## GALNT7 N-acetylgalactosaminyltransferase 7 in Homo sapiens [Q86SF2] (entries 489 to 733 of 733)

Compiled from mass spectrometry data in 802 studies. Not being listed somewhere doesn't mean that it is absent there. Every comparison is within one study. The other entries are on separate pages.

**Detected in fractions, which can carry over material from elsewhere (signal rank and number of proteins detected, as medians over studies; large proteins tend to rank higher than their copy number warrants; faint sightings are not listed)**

- TOM-1 cells, cell surface: #280 of 2300 (1 study)
- SK-BR-3 cells, membranes: #300 of 2500 (1 study)
- HEK293 cells, culture medium: #270 of 1900 (2 studies, 180 to 360)
- P493-6 cells, membranes: #340 of 2700 (1 study)
- SHEP21N cells, membranes: #380 of 3200 (1 study)
- Man-13 embryonic stem cells, culture medium: #330 of 2300 (1 study)
- ARPE-19 cells, early endosomes: #390 of 2600 (1 study)
- rhabdomyosarcoma cells, membranes: #530 of 4500 (1 study)
- plasma cells, cell surface: #470 of 3500 (1 study)
- iPSC-derived astrocytes, culture medium: #450 of 3100 (1 study)
- MRC-5 cells, membranes: #430 of 2800 (1 study)
- fibroblasts, culture medium: #340 of 1300 (1 study)
- ARPE-19 cells, late endosomes: #460 of 2400 (1 study)
- U2OS cells, mitochondria: #430 of 2100 (1 study)
- HEK293 cells, mitochondria: #820 of 6900 (3 studies, 600 to 1500)
- MDA-MB-468 cells, culture medium: #490 of 2400 (1 study)
- K562 cells, mitochondria insoluble fraction: #530 of 2700 (1 study)
- Huh7 cells, cytoplasm: #810 of 5700 (1 study)
- RKO cells, culture medium: #500 of 2200 (1 study)
- HNSCC cell lines, culture medium: #610 of 3000 (1 study)
- induced pluripotent stem cells, mitochondria-enriched membranes: #640 of 3300 (1 study)
- A549 cells, late endosomes (Homo sapiens with Influenza A virus): #960 of 7200 (1 study)
- SK-N-AS cells, plasma membrane: #750 of 4400 (1 study)
- pancreatic cancer cell lines, culture medium: #480 of 1800 (1 study)
- glioblastoma cells, mitochondria-associated membranes: #1000 of 7500 (1 study)
- colorectal cancer organoids, culture medium: #750 of 3700 (1 study)
- SW480 cells, culture medium: #930 of 5100 (1 study)
- HEK293T cells, microsomes: #980 of 5600 (1 study)
- SUP-B15 cells, cell surface: #650 of 2300 (1 study)
- SH-SY5Y cells, cell surface: #640 of 2300 (1 study)
- BV-173 cells, cell surface: #680 of 2500 (1 study)
- fibroblasts, organelles: #1100 of 6700 (1 study)
- HEK293F cells, microsomes: #870 of 3500 (1 study)
- HBEC34-KT cells, culture medium: #1100 of 5000 (1 study)
- MDA-MB-231 cells, culture medium: #780 of 2700 (1 study)
- fibroblasts, organelles (Homo sapiens with Murine respirovirus): #1200 of 6700 (1 study)
- EBV B lymphoblastoid cells, cell surface: #790 of 2700 (1 study)
- K562 cells, lysosomal insoluble fraction: #920 of 3600 (1 study)
- LS1034 cells, culture medium: #1300 of 5700 (1 study)
- RPE1 cells, chromatin: #1200 of 4600 (1 study)
- HEK293F cells, nucleus: #1300 of 5100 (1 study)
- IMR-5 cells, plasma membrane: #1300 of 4500 (1 study)
- NGP cells, plasma membrane: #1600 of 5500 (1 study)
- IMR-90 cells, soluble fraction: #1900 of 7100 (1 study)
- engineered vascular tissue, soluble extract: #2000 of 8100 (1 study)

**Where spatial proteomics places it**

- Golgi apparatus: U2OS cells, MRC-5 cells, fibroblasts, THP-1 cells, CFBE41o- cells
- golgi apparatus: Flp-In 293 cells, U2OS cells, HEK293 cells, SGBS adipocytes, THP-1 cells, CFBE41o- cells

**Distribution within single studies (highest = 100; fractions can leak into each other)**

- upper aerodigestive tract cancer cell lines 100, stomach cancer cell lines 94, biliary tract cancer cell lines 91, kidney cancer cell lines 89, down to haematopoietic and lymphoid cancer cell lines 32
- hCMEC/D3 cells plasma membrane 100, hCMEC/D3 cells crude membranes 69, HBMEC/ciB cells plasma membrane 21, HBMEC/ciB cells crude membranes 19
- HCC70 cells 100, HCC1937 cells 96, MCF7 cells 68, SK-BR-3 cells 68, down to HCC1569 cells 42
- HCC1419 cells 100, CAL-51 cells 31, HCC1143 cells 26, MCF7 cells 23, down to T47D cells 12
- SUM185PE cells 100, MDA-MB-453 cells 64, MDA-MB-231 cells 47, HCC1937 cells 46, down to HCC1599 cells 26
- Kupffer cells 100, liver sinusoidal endothelial cells 84, hepatic stellate cells 68
- induced pluripotent stem cells 100, embryoid bodies 54, foreskin fibroblasts 40
- induced pluripotent stem cells 100, HT-29 cells 84, RKO cells 32
- embryonic stem cells 100, embryoid bodies 61, foreskin fibroblasts 48
- TOM-1 cells cell surface 100, SUP-B15 cells cell surface 39, BV-173 cells cell surface 33, SEM cells cell surface 24, down to BEL-1 cells cell surface 4
- MM6 cells 100, Mono-Mac-6 cells 97, MM1 cells 87, ME-1 cells 80, down to OCI-AML3 cells 9
- SH-4 cells 100, G-361 cells 86, SK-MEL-1 cells 70, RPMI-7951 cells 56, down to A375 cells 39
- SU.86.86 cells 100, KYSE-270 cells 34, TT cells 10
- PNT2 cells membranes 100, SK-BR-3 cells membranes 68, Caco-2 cells membranes 22
- CAL-33 cells 100, SK-N-AS cells 85, Jurkat cells 51, HEK293T cells 27
- RPE1 cells 100, U2OS cells 49, HCT116 cells 33, HEK293T cells 26
- HLF cells 100, PLC/PRF/5 cells 88, HLE cells 86, HuH-6 cells 67, down to Huh7 cells 1
- NCI-H1975 cells 100, MCF7 cells 64, A431 cells 61, SK-MEL-147 cells 60, down to SK-MEL-2 cells 37
- Panc 10.05 cells 100, PANC-1 cells 49, HPAC cells 32, AsPC-1 cells 29, down to MIA PaCa-2 cells 2
- LNCaP cells 100, GAMG cells 64, A549 cells 38, MCF7 cells 26, down to HepG2 cells 3
- HLF cells 100, PLC/PRF/5 cells 88, HLE cells 86, Huh-6 cells 68, down to Huh7 cells 1
- NCI-H1437 cells culture medium 100, NCI-H1975 cells culture medium 48, NCI-H23 cells culture medium 5
- GIN28 cells 100, astrocytes 82, GIN8 cells 66, GIN31 cells 36
- SK-OV-3 cells 100, JHOC-5 cells 70, NIH:OVCAR-3 cells 66, IGROV1 cells 39, down to CaOV3 cells 16
- NOMO-1 cells 100, K562 cells 40, MOLM-16 cells 37
- MDA-MB-231 cells 100, MCF10A cells 25, BT-549 cells 4
- fractions of HEK293T cells: microsomes 100, SEC61b-positive ER membrane vesicles 79, whole 25
- fractions of MDA-MB-231 cells: motile vesicles 100, large extracellular vesicles 84, blebbisomes 29, small extracellular vesicles 13

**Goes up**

- gefitinib (48 h) vs untreated, both with control siRNA [human A431 epidermoid carcinoma cells]: 1.4-fold (n=3)
- term vs second trimester gestation [extracellular vesicles isolated from human amniotic fluid]: 2-fold (n=6)
- Crohn's disease affected area vs control [ascending colon biopsies from pediatric patients]: 2-fold (n=32)
- ulcerative colitis affected area vs control [ascending colon biopsies from pediatric patients]: 2.3-fold (n=30)
- EBV infection (4 days) vs uninfected [primary B cells isolated from human peripheral blood and cultured]: 1.5-fold (n=3)
- EBV infection (7 days) vs uninfected [primary B cells isolated from human peripheral blood and cultured]: 1.7-fold (n=3)
- EBV infection (14 days) vs uninfected [primary B cells isolated from human peripheral blood and cultured]: 1.8-fold (n=3)
- EBV infection (28 days) vs uninfected [primary B cells isolated from human peripheral blood and cultured]: 2.3-fold (n=3)
- triple-negative breast tumor vs matched adjacent non-tumor tissue [surgically resected breast tissue from patients with triple-negative breast cancer]: 2.6-fold (n=9)
- high-grade (degraded) vs low-grade (intact) cartilage from the same patients [chondrocytes freshly isolated from knee cartilage of people with osteoarthritis]: 1.3-fold (n=68)
- 1% O2 vs 20% O2 for 7 days [primary human coronary artery endothelial cells cultured for 7 days]: 1.8-fold (n=5)
- neoplastic parenchyma vs histologically healthy acinar parenchyma [microdissected parenchymal regions of pancreas from pancreatic ductal adenocarcinoma patients]: 10-fold (n=9)
- ATP5F1B knockout vs wild type [human HEK293 cells]: 1.6-fold (n=3)
- chronic heat stress 39 °C for 4 days vs 37 °C, wild type [human HEK293T cells]: 1.5-fold (n=3)
- DMAC1 knockout vs wild type [human HEK293T cells]: 1.6-fold (n=3)
- LYSET knockout vs wild type [lysosomes purified from human HEK293T cells]: 2.8-fold (n=3)
- MARCHF6 knockout vs non-targeting control [human HEK293T cells]: 1.4-fold (n=3)
- testosterone, follistatin and myokine cocktail combined vs untreated [human embryonic stem cell-derived skeletal muscle myotubes (GENEA016 line) differentiated in culture]: 1.6-fold (n=3)
- HCMV infection (72 h) vs mock, in wild-type cells [human HFF-1 foreskin fibroblasts]: 2-fold (n=4)
- Torin2 (24 h) vs DMSO [human HMC3 microglial cells]: 1.8-fold (n=3)
- ulcer edge vs paired non-involved tissue [ileal biopsies from patients with Crohn's disease]: 1.5-fold (n=8)
- ATG12 knockout vs wild type [day-12 induced neurons derived from human H9 embryonic stem cells]: 2.1-fold (n=3)
- ATG12 knockout vs wild type [human H9 embryonic stem cell-derived induced neurons at day 20 of differentiation]: 1.5-fold (n=4)
- iPSC 201B7 vs parental dermal fibroblasts [human induced pluripotent stem cells 201B7 vs human dermal fibroblasts HDF1388 in culture]: 4.8-fold (n=3)
- JC polyomavirus infection (day 28) vs mock infection [small extracellular vesicles from the supernatant of human iPSC-derived astrocytes]: 4.2-fold (n=4)
- apical-out suspension culture vs Matrigel culture, both in differentiation medium for 6 days [human jejunal enteroids derived from adult stem cells]: 1.9-fold (n=4)
- LNCaP prostate cancer cells vs benign RWPE-1 cells, both in MEM [human LNCaP prostate cancer cells vs human RWPE-1 benign prostate epithelial cells]: 3-fold (n=3)
- 10 nM R1881 vs ethanol vehicle [human LNCaP cells grown in charcoal-stripped serum medium]: 2.4-fold (n=3)
- compound T (48 h) vs DMSO [human LNCaP cells]: 2.4-fold (n=3)
- lung tumor vs normal tumor-adjacent tissue [lung tissue of non-small cell lung cancer patients]: 1.6-fold (n=25)
- CL1-5 cell line vs CL1-0 cell line [membrane proteins from human lung adenocarcinoma cell lines]: 5-fold (n=3)
- palbociclib (7 days) vs DMSO, in serum-containing medium [human MDA-MB-231 breast cancer cells]: 1.4-fold (n=2)
- actinomycin D (18 h) vs untreated [human MDA-MB-231 breast cancer cells]: 1.6-fold (n=5)
- MDA-MB-231 triple-negative breast cancer cells vs non-tumorigenic MCF-10A cells [human MDA-MB-231 breast cancer cells vs human MCF-10A breast epithelial cells]: 4-fold (n=9)
- radioresistant OE33R vs parental radiosensitive OE33P [human OE33 oesophageal adenocarcinoma cells]: 1.9-fold (n=4)
- doxycycline-induced CDS2 knockout vs DMSO vehicle [human OMM2.5 uveal melanoma cells expressing Cas9 with a doxycycline-inducible CDS2 sgRNA]: 1.4-fold (n=3)
- day 59 duct-like organoids vs day 13 pancreatic progenitors [pancreatic cells differentiated in vitro from human embryonic stem cell line HUES8]: 1.6-fold (n=3)
- 500 nM brequinar (7 days) vs DMSO [human PaTu-8902 pancreatic cancer cells]: 1.4-fold (n=3)
- long-term zinc treatment vs untreated [human PC-3 prostate cancer cells]: 2.8-fold (n=3)
- compound T (48 h) vs DMSO [human PC3 cells]: 1.6-fold (n=3)
- 48 h after enzymatic dissociation vs undissociated monolayer [human induced pluripotent stem cell-derived retinal pigment epithelium monolayers]: 1.8-fold (n=3)
- 10 µM TBBPA vs DMSO (8 days) [in vitro differentiated human SGBS adipocytes]: 2.4-fold (n=4)
- 10 µM TCBPA vs DMSO (8 days) [in vitro differentiated human SGBS adipocytes]: 2.2-fold (n=4)
- retinoic acid in 10% FBS for 6 days vs undifferentiated [human SH-SY5Y neuroblastoma cells]: 2.3-fold (n=3)
- FB23-2 (8 µM, 24 h) vs DMSO [patient-derived SU-DIPGXIII diffuse midline glioma cells]: 2.3-fold (n=3)
- oxaliplatin vs untreated, both with OGT knockdown [human SW620 colorectal cancer cells]: 2.6-fold (n=3)
- SW620 vs SW480 cells [human SW620 colorectal adenocarcinoma cells vs human SW480 colorectal adenocarcinoma cells]: 1.8-fold (n=3)
- FGF1 for 72 h vs untreated, FGFR2 knockout [human T47D breast cancer cells]: 1.8-fold (n=3)
- PMA-differentiated M0 macrophages vs undifferentiated THP-1 monocytes [PMA-differentiated human THP-1 macrophages vs human THP-1 cells]: 2.2-fold (n=3)
- 2% DMSO vs N2B27 medium without DMSO [human naive pluripotent stem cells differentiated in 2D culture toward trophectoderm]: 1.6-fold
- TBXT-inhibiting DARPin D4 vs control DARPin E3_5, both with non-targeting sgRNA [human UM-Chor1 chordoma cells expressing Cas9]: 4-fold (n=3)
- TBXT-inhibiting DARPin D4 vs control DARPin E3_5, both with IGFBP3 knockout [human UM-Chor1 chordoma cells expressing Cas9]: 2.4-fold (n=3)

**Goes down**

- HIV-1 and SARS-CoV-2 co-infection vs mock [primary human brain astrocytes cultured from healthy cortical tissue]: 1.3-fold (n=3)
- day 25 vs day 0 of differentiation [human cerebral organoids derived from stem cells]: 1.8-fold (n=4)
- day 43 vs day 0 of differentiation [human cerebral organoids derived from stem cells]: 2.2-fold (n=4)
- day 70 vs day 0 of differentiation [human cerebral organoids derived from stem cells]: 3.1-fold (n=4)
- day 120 vs day 0 of differentiation [human cerebral organoids derived from stem cells]: 3.2-fold (n=4)
- subarachnoid hemorrhage vs control [cerebrospinal fluid from human patients]: 1.4-fold (n=4)
- primary colorectal carcinoma vs normal adjacent mucosa [colon tissue of patients with metastatic colorectal cancer]: 2.7-fold (n=4)
- colorectal cancer vs adenoma [colorectal carcinoma tissue vs colorectal adenoma tissue]: 1.6-fold (n=30)
- cortical organoids (IDMA medium) vs undifferentiated iPSCs [10-week cortical organoids differentiated from human induced pluripotent stem cells vs human induced pluripotent stem cells (UCLiOO017-A-1 line)]: quantified only in iPSC (n=3)
- Plasmax vs DMEM culture medium [human CRL-1620 brain cancer cells]: quantified only in DMEM (n=3)
- LIN28B siRNA vs non-targeting control siRNA [human Daoy medulloblastoma cells]: 1.5-fold (n=3)
- 14 days of differentiation (PBS) vs undifferentiated [human neural stem cells differentiated in culture for 14 days vs human neural stem cells in culture]: 2.2-fold (n=3)
- embryoid bodies vs iPSCs [embryoid bodies differentiated from human hi12 iPSCs vs human hi12 induced pluripotent stem cells]: 1.8-fold (n=3)
- embryoid body differentiation vs undifferentiated stem cells [embryoid bodies differentiated from human H9 embryonic stem cells vs human H9 embryonic stem cells]: 1.6-fold (n=3)
- polychromatophilic stage vs late basophilic stage [FACS-sorted erythroid cells from in vitro differentiation of human CD34+ hematopoietic stem and progenitor cells]: 1.9-fold (n=4)
- invasive carcinoma vs FOXJ1-negative epithelium [laser-microdissected epithelial cells from human fallopian tube lesions and high-grade serous carcinoma]: 2.1-fold (n=6)
- 5 µM FRB44 vs untreated [patient-derived GNS166 glioma stem cells cultured as adherent neural stem cell cultures]: 2.1-fold (n=4)
- 5 µM FRB56 vs untreated [patient-derived GNS166 glioma stem cells cultured as adherent neural stem cell cultures]: 2.3-fold (n=4)
- gefitinib-resistant HCC827/GR vs parental HCC827 [human HCC827 lung adenocarcinoma cells]: 2.5-fold (n=3)
- indisulam (24 h) vs DMSO [human HCT116 cells]: 1.7-fold (n=6)
- hypoxia (1% O2, 1 week) vs normoxia (21% O2) [human HEK293 wild-type cells]: 1.8-fold (n=3)
- day 12 of HC3X differentiation vs day 0 undifferentiated [human induced pluripotent stem cells undergoing hepatogenic differentiation]: 2.5-fold (n=4)
- CD44 siRNA knockdown vs control [human Hs578T breast cancer cells]: 1.3-fold (n=3)
- PSTK knockout vs wild type, both treated with BSO [human HT-1080 cells]: 1.6-fold (n=5)
- 25 µM mitragynine (24 h) vs DMSO vehicle [human HT-29 colorectal adenocarcinoma cells]: 1.5-fold (n=5)
- ionizing radiation-induced senescence vs proliferating cells [human hTERT RPE-1 retinal pigment epithelial cells]: 1.6-fold (n=4)
- induced hepatocytes vs iPSCs, both control [induced hepatocytes differentiated from human iPSCs in culture vs human induced pluripotent stem cells]: 1.8-fold (n=5)
- Ngn2-induced neurons (18 days) vs hiPSCs [human hiPSC-derived Ngn2-induced neurons vs human hiPSCs]: 6.1-fold (n=2)
- day 2 vs day 0 of neuronal differentiation [H9 human embryonic stem cells differentiating into induced neurons by NGN2 induction]: 1.4-fold (n=2)
- day 4 vs day 0 of neuronal differentiation [H9 human embryonic stem cells differentiating into induced neurons by NGN2 induction]: 1.7-fold (n=2)
- day 6 vs day 0 of neuronal differentiation [H9 human embryonic stem cells differentiating into induced neurons by NGN2 induction]: 2.3-fold (n=2)
- day 8 vs day 0 of neuronal differentiation [H9 human embryonic stem cells differentiating into induced neurons by NGN2 induction]: 4.4-fold (n=2); this study has 2 more such comparisons
- 9 days of differentiation vs undifferentiated iPSCs [human iPSC-derived NGN2-induced glial-free excitatory neurons (igNeurons) differentiated from iPSCs]: 4.7-fold (n=3)
- day 7 of neuronal induction vs undifferentiated iPSCs [human iPSC-derived cells carrying doxycycline-inducible NGN2, cultured feeder-free]: 6.8-fold (n=3)
- day 14 of neuronal induction vs undifferentiated iPSCs [human iPSC-derived cells carrying doxycycline-inducible NGN2, cultured feeder-free]: 7.4-fold (n=3)
- day 60 vs day 5 of maturation, wild type [human iPSC-derived cardiomyocytes]: 6.1-fold (n=3)
- day 60 vs day 5 of maturation, cTnC D65A mutant [human iPSC-derived cardiomyocytes]: 3.8-fold (n=3)
- day 3 of neuronal differentiation vs undifferentiated iPSCs [human KOLF2.1J iPSCs differentiated into neurons in culture]: 3.1-fold (n=5)
- day 7 of neuronal differentiation vs undifferentiated iPSCs [human KOLF2.1J iPSCs differentiated into neurons in culture]: 6-fold (n=5)
- day 10 of neuronal differentiation vs undifferentiated iPSCs [human KOLF2.1J iPSCs differentiated into neurons in culture]: 11-fold (n=5)
- day 14 of neuronal differentiation vs undifferentiated iPSCs [human KOLF2.1J iPSCs differentiated into neurons in culture]: 10-fold (n=5); this study has 2 more such comparisons
- day 5 vs day 0 of doxycycline-induced NGN3 differentiation [human NGN3-inducible iPSC-derived neurons (NGN3m line) differentiated in culture]: 9.3-fold (n=3)
- day 5 vs day 3 of doxycycline-induced NGN3 differentiation [human NGN3-inducible iPSC-derived neurons (NGN3m line) differentiated in culture]: 7.8-fold (n=3)
- day 4 of differentiation vs day 0 iPSCs [human Ff-I01 iPSCs differentiated into hepatocyte-like cells in 2D culture]: 1.8-fold (n=2)
- day 7 of differentiation vs day 0 iPSCs [human Ff-I01 iPSCs differentiated into hepatocyte-like cells in 2D culture]: 1.8-fold (n=3)
- day 21 of differentiation vs day 0 iPSCs [human Ff-I01 iPSCs differentiated into hepatocyte-like cells in 2D culture]: 1.4-fold (n=3)
- ATP6V1E1 knockdown vs non-targeting control [lysosomes isolated by Lyso-IP from human K562 CRISPRi cells (total lysosomal extract)]: 1.4-fold (n=3)
- differentiation day 2 (48 h) vs proliferating myoblasts (day -1) [immortalized human KM155C25 skeletal muscle satellite cells]: 1.3-fold (n=3)
- liver metastasis vs normal adjacent colon mucosa [liver tissue of patients with metastatic colorectal cancer vs colon tissue of patients with metastatic colorectal cancer]: 2.7-fold (n=4)
- MALAT1 knockdown vs negative control [human LM3 hepatocellular carcinoma cells]: 2.1-fold (n=3)
- day 15 of differentiation vs day 0, wild type [human LUHMES cells differentiated towards neurons in culture]: 2.9-fold (n=3)
- CD44 siRNA knockdown vs control [human MDA-MB-231 breast cancer cells]: 1.5-fold (n=3)
- CD44 siRNA knockdown vs control [human MDA-MB-468 breast cancer cells]: 1.3-fold (n=3)
- M2a (M-CSF, then IL-4 and IL-13) vs M1 (GM-CSF, then LPS and IFN-γ) [primary human monocyte-derived macrophages differentiated in vitro from blood CD14+ monocytes]: 8.8-fold (n=4)
- ALKAL2 with lorlatinib vs ALKAL2 alone, 24 h [human NB1 neuroblastoma cells]: 1.5-fold (n=2)
- day 21 neural stem cells vs day 0 iPSCs [3D neural stem cell spheroids derived from human SBAD2 iPSCs by neural induction vs human SBAD2 induced pluripotent stem cells]: quantified only in hiPSC D0 (n=5)
- castration-resistant VCaP-CR vs hormone-naive VCaP tumours [orthotopic tumours from human VCaP prostate cancer cells grown in the prostate of male nude mice]: 4.1-fold (n=3)
- JNJ-64619178 plus indisulam (96 h) vs DMSO [human PSN1 pancreatic cancer cells]: 1.7-fold (n=8)
- day 3 vs day 0 of neuronal induction, 2D culture [human ReNcell neural stem cells differentiated into neurons]: 1.8-fold (n=2)
- day 8 vs day 0 of neuronal induction, 2D culture [human ReNcell neural stem cells differentiated into neurons]: 2.2-fold (n=2)
- day 18 vs day 0 of neuronal induction, 2D culture [human ReNcell neural stem cells differentiated into neurons]: 2.4-fold (n=2)
- day 3 vs day 0 of neuronal induction, 3D culture [human ReNcell neural stem cells differentiated into neurons]: 2.1-fold (n=2); this study has 2 more such comparisons
- 4 days vs 0 min of differentiation [human pluripotent stem cells differentiating into cerebral organoids]: 1.7-fold (n=4)
- 8 days vs 0 min of differentiation [human pluripotent stem cells differentiating into cerebral organoids]: 1.9-fold (n=4)
- temozolomide for 3 days vs untreated [human U251 glioblastoma cells under continuous temozolomide treatment]: 1.6-fold (n=5)
- temozolomide for 6 days vs untreated [human U251 glioblastoma cells under continuous temozolomide treatment]: 2-fold (n=5)
- 32 °C vs 37 °C in non-silencing control cells [human U-2 OS osteosarcoma cells]: 2-fold (n=4)
- 32 °C vs 37 °C in CPSF6 knockdown cells [human U-2 OS osteosarcoma cells]: 2.1-fold (n=4)
- H2O2 (60 min) vs untreated [chromatin fraction of human U2OS cells]: quantified only in untreated (n=4)

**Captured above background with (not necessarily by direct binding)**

- FLAG-SPSB1 pull-down vs empty vector pull-down [anti-FLAG pull-downs from human 293FT cells]: 2.2-fold (n=4)
- HA lysosome IP vs FLAG control IP, both DMSO-treated [lysosome immunoprecipitates (LysoIP, HA-tagged) from patient-derived glioblastoma stem-like cells vs FLAG-tag control immunoprecipitates from patient-derived glioblastoma stem-like cells]: quantified only in HA DMSO (n=4)
- wild-type GCase pull-down vs empty vector control [anti-FLAG pull-downs from human Flp-In T-REx HEK293 cells inducibly expressing V5-FLAG-tagged GCase or empty vector]: quantified only in WT GCase (n=2)
- E326K GCase pull-down vs empty vector control [anti-FLAG pull-downs from human Flp-In T-REx HEK293 cells inducibly expressing V5-FLAG-tagged GCase or empty vector]: quantified only in E326K GCase (n=2)
- L444P GCase pull-down vs empty vector control [anti-FLAG pull-downs from human Flp-In T-REx HEK293 cells inducibly expressing V5-FLAG-tagged GCase or empty vector]: quantified only in L444P GCase (n=2)
- SLC4A4 pull-down vs GFP alone [StrepTactin pull-downs from doxycycline-induced human HEK 293 cells overexpressing a Strep-HA-tagged bait]: 30-fold (n=2)
- TMEM192-3xHA vs TMEM192-2xFLAG IP, in parental cells [lysosome immunoprecipitations from human 293T cells expressing tagged TMEM192]: 19-fold (n=4)
- TMEM192-3xHA vs TMEM192-2xFLAG IP, in TECPR2 mutant cells [lysosome immunoprecipitations from human 293T cells expressing tagged TMEM192]: 7.1-fold (n=4)
- GPER1-APEX2 proximity labelling vs APEX2-NES control [streptavidin pull-downs of biotinylated proteins from human HEK293T cells transiently expressing APEX2 fusion proteins]: quantified only in GPER1-APEX2 (n=3)
- GPER1-APEX2 with estradiol vs APEX2-NES control [streptavidin pull-downs of biotinylated proteins from human HEK293T cells transiently expressing APEX2 fusion proteins]: quantified only in GPER1-APEX2 + E2 (n=3)
- PLD3-FLAG pull-down vs untagged PLD3 control [anti-FLAG pull-downs from human HEK293T cells co-expressing PLD3 and FICD]: 13-fold (n=3)
- mEGFP-SEC22B pull-down vs mEGFP alone pull-down [GFP-Trap pull-downs from lentivirally transduced human HUVECs]: quantified only in SEC22B-GFP (n=3)
- TLR7 probe vs IgG control [streptavidin pull-downs of cell-surface proximity-labelled human MEL562 melanoma cells]: quantified only in TLR7 probe (n=3)
- 673A-Ald probe pull-down vs DMSO no-probe control [streptavidin pull-downs from human cells with doxycycline-induced NRAS Q61R expression after 14 days of senescence induction]: quantified only in 673A-Ald probe (n=4)
- OB-b3 probe (1 µM) vs null probe (20 µM) [biotin-azide Neutravidin pull-downs of photo-crosslinked probe-labelled proteins from human SJSA-1 cells]: quantified only in OB-b3 probe (n=4)

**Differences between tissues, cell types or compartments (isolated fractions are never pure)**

- late vs early endosomes, infected without amphotericin B [Homo sapiens A549 cells]: 4-fold lower (n=3)
- membrane/organelle fraction vs cytosol, resting cells [Homo sapiens CD4+ T cells]: 3.9-fold higher (n=3)
- isolated cerebral vessels vs bulk cortical tissue [cortical brain tissue of healthy adult humans]: 2.8-fold higher (n=4)
- supermeres vs extracellular vesicle pellet, 2D culture [conditioned medium of human DiFi colorectal cancer cells]: quantified only in Supermere 2D (n=3)
- supermeres vs extracellular vesicle pellet, 3D culture [conditioned medium of human DiFi colorectal cancer cells]: quantified only in Supermere 3D (n=3)
- fibroblasts vs embryonic stem cells [Homo sapiens]: 2.9-fold lower (n=3)
- fibroblasts vs iPSCs [Homo sapiens]: 2.4-fold lower (n=3)
- foreskin fibroblasts vs H9 embryonic stem cells [Homo sapiens]: 2-fold lower (n=3)
- foreskin fibroblasts vs HS980 embryonic stem cells [Homo sapiens]: 1.7-fold lower (n=3)
- nuclear vs cytoplasmic fraction, mock-infected [Homo sapiens foreskin fibroblasts]: 3.1-fold higher (n=3)
- HBMEC/ciB vs hCMEC/D3 plasma membrane [Homo sapiens plasma membrane]: 4.6-fold lower (n=3)
- HCT116 vs HCT15 cells, both with BSA vehicle [Homo sapiens]: 2.4-fold lower (n=6)
- nuclear fraction vs cytoplasmic fraction [Homo sapiens HEK293F cells]: 4.9-fold higher (n=4)
- microsomes vs cell lysate [human HEK293T cells expressing cleavable epitope-tagged SEC61b]: 3.9-fold higher (n=3)
- hepatic stellate cells vs hepatocytes [Homo sapiens]: quantified only in Stellate cells (n=3)
- HepG2 cells vs PH5CH hepatocytes [Homo sapiens]: quantified only in PH5CH (n=3)
- HLE cells vs PH5CH hepatocytes [Homo sapiens]: 2.8-fold higher (n=3)
- hiPS cells vs HEK293 cells, both carrying inducible KRAB-dCas9 [Homo sapiens]: 11-fold higher (n=3)
- KURAMOCHI vs NIHOVCAR3 cells [Homo sapiens]: 2.5-fold lower (n=6)
- MoVes vs small EVs [extracellular vesicles from human MDA-MB-231 breast cancer cells]: 7.8-fold higher (n=3)
- nucleus vs whole cell input [human neural stem cells]: 1.7-fold lower (n=4)
- nucleus vs cytosol [human neural stem cells]: 1.7-fold lower (n=4)
- ductal organoids vs exocrine tissue [Homo sapiens]: 3-fold higher (n=2)
- stroma vs tumor epithelium [Homo sapiens]: 14-fold lower (n=15)
- RKO cells vs iPSCs [Homo sapiens]: 3.1-fold lower (n=3)
- RS4;11 B-ALL cells vs EBV B lymphoblastoid cells [Homo sapiens cell surface]: 5.4-fold lower (n=3)

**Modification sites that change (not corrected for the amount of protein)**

- S103 phosphorylation (Q86SF2): USP7 inhibitor (2 h) vs untreated [human retinal pigment epithelial cells]: 1.4-fold lower (n=3)
- S103 phosphorylation (Q86SF2): USP7 inhibitor (4 h) vs untreated [human retinal pigment epithelial cells]: 2-fold lower (n=2)
- S103 phosphorylation (Q86SF2): okadaic acid vs untreated [human retinal pigment epithelial cells]: 1.9-fold lower (n=3)
- S103 phosphorylation (Q86SF2): 2 µM rosiglitazone vs solvent control [differentiated human SGBS adipocytes at day 12]: quantified only in solvent (n=4)
- S103 phosphorylation (Q86SF2): differentiated adipocytes (solvent) vs preadipocytes [differentiated human SGBS adipocytes at day 12 vs human SGBS preadipocytes]: 3.3-fold higher (n=4)
- S103 phosphorylation (Q86SF2): 1 day vs 0 min of differentiation [human pluripotent stem cells differentiating into cerebral organoids]: 1.6-fold lower (n=4)
- S103 phosphorylation (Q86SF2): 4 days vs 0 min of differentiation [human pluripotent stem cells differentiating into cerebral organoids]: 6.8-fold lower (n=4)
- S103 phosphorylation (Q86SF2): 8 days vs 0 min of differentiation [human pluripotent stem cells differentiating into cerebral organoids]: 9.5-fold lower (n=4)